## TGGT1_232280 Immune mapped protein 2 N-terminal domain-containing protein in Toxoplasma gondii

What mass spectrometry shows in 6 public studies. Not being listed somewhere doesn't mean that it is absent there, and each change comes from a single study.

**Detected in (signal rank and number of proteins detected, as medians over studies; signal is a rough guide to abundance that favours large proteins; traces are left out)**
• cultured cells — #290 of 2600 (1 study)
• tachyzoites — #580 of 4400 (3 studies, 340 to 800)

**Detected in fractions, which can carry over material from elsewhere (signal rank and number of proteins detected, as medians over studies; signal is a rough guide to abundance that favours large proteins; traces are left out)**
• tachyzoites, ectosomes — #31 of 230 (1 study)
• tachyzoites, exosomes — #68 of 320 (1 study)

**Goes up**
• Toxoplasma gondii infection vs uninfected, in cultured human cells: quantified only in infected (n=6)
• iron depletion (deferoxamine) vs control, in Toxoplasma gondii GT1 tachyzoites purified from infected human foreskin fibroblast cultures: 1.6-fold (n=3)